**Drosophila melanogaster RE59279p (Dmel\CG3448) [Q9VSZ2]**

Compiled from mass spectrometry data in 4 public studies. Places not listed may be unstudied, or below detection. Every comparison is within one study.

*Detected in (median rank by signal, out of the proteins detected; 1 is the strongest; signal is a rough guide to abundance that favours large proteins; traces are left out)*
S2R+ cells; rank 2500 of 4200 (1 study)

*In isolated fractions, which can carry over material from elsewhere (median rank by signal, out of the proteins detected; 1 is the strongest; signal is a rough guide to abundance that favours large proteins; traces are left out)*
L2-4 cells, final pellet; rank 950 of 3300 (1 study)

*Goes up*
POLγ exonuclease-deficient mtDNA mutator vs tamas wild-type control [fat body of third instar Drosophila melanogaster larvae]: 1.7x (n=4)

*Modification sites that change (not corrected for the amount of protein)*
K22 SUMOylation (diGly remnant on lysine) (Q9VSZ2): 6xHis-SUMO-TR pull-down vs wild-type control pull-down [ovaries of adult Drosophila melanogaster, Ni-affinity purified and K-GG enriched]: quantified only in His-SUMO (n=3)